Oryza sativa Os01g0867800 protein (Os01g0867800)

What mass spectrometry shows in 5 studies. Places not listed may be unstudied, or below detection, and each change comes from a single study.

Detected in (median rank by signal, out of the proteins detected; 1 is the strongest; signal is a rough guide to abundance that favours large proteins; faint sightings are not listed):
* seed | no. 2700 of 6000 (1 study)
* seedling | no. 2300 of 4200 (1 study)
* leaf | no. 3300 of 7500 (3 studies, 3000 to 3400)
* shoot (Oryza sativa with Rhizoctonia solani) | no. 2900 of 4300 (1 study)